== Anionic metabolite changes in mouse 3T3-L1 cells at day 4 of MDI-induced adipogenesis ==

Mouse 3T3-L1 preadipocytes were induced with MDI (IBMX, dexamethasone and insulin) and sampled on day 4 of differentiation. They were compared with uninduced cells. Charged metabolites were measured by capillary electrophoresis–mass spectrometry in negative mode.

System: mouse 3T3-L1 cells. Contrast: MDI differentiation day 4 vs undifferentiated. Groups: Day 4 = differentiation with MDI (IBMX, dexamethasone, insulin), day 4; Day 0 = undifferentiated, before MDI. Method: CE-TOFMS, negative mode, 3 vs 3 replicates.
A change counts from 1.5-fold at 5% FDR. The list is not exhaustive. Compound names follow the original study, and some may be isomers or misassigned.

Of 54 compounds compared, 23 were higher and 16 lower in “Day 4” than in “Day 0”.

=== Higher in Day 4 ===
Metabolite,Fold change,Consistent replicates
Pantothenic acid,25-fold,3/3
Lactic acid,15-fold,3/3
2-Oxoisovaleric acid,10-fold,3/3
6-Phosphogluconic acid,8.9-fold,3/3
Gluconic acid,7.6-fold,3/3
Citric acid,6.7-fold,3/3
5-Oxoproline,6.1-fold,3/3
Fumaric acid,5.7-fold,3/3
cis-Aconitic acid,5.6-fold,3/3
Malic acid,4.5-fold,3/3
Pyruvic acid,4.4-fold,3/3
Glycerol 3-phosphate,4.3-fold,3/3
Threonic acid,3.8-fold,3/3
Glucose 6-phosphate,3.1-fold,3/3
NAD+,2.7-fold,3/3
2-Oxoglutaric acid,2.5-fold,3/3
UDP-N-acetylglucosamine,2.2-fold,3/3
AMP,2.1-fold,3/3
Succinic acid,1.9-fold,3/3
3-Phosphoglyceric acid,1.9-fold,3/3
2-Hydroxyglutaric acid,1.8-fold,3/3
NADPH,1.5-fold,3/3
UMP,1.5-fold,3/3

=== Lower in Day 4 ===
Compound,Fold change,Consistent replicates
Phosphoethanolamine,4.9-fold,3/3
Azelaic acid,4.8-fold,3/3
threo-3-Methylaspartic acid or Glutamic acid,4.5-fold,3/3
Hexanoic acid,3.4-fold,3/3
Adipic acid,3.4-fold,3/3
Heptanoic acid,2.6-fold,3/3
Nonanoic acid,2.6-fold,3/3
Levulinic acid,2.5-fold,3/3
3-Phenylpropionic acid,2.4-fold,2/2
"Fructose 1,6-bisphosphate",2.2-fold,3/3
Glutaric acid,2.1-fold,3/3
4-Acetylbutyric acid,1.8-fold,3/3
Octanoic acid,1.7-fold,3/3
N-Acetylglucosamine 6-phosphate,1.6-fold,3/3
N-Acetylneuraminic acid,1.5-fold,3/3

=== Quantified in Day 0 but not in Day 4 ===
Compound,Replicates detected
O-Phosphoserine,3/3

Lactate rises about 15-fold, together with the pentose phosphate pathway intermediate 6-phosphogluconate, gluconate, TCA intermediates and glycerol 3-phosphate, the backbone for triglyceride synthesis. Pantothenate shows the largest gain. Phosphoethanolamine, glutamate/3-methylaspartate and several medium-chain and dicarboxylic fatty acids fall.